Title: CBFB, Core-binding factor subunit beta in Chlorocebus sabaeus

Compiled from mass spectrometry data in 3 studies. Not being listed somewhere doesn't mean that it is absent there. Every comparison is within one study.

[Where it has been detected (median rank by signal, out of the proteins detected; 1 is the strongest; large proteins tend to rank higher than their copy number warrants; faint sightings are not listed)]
COS-7 cells	no. 2000 of 7900 (1 study)
Vero E6 cells (Chlorocebus sabaeus with Severe acute respiratory syndrome coronavirus 2)	no. 2700 of 5200 (2 studies)
Vero E6 cells	no. 2700 of 5100 (2 studies, 2300 to 3100)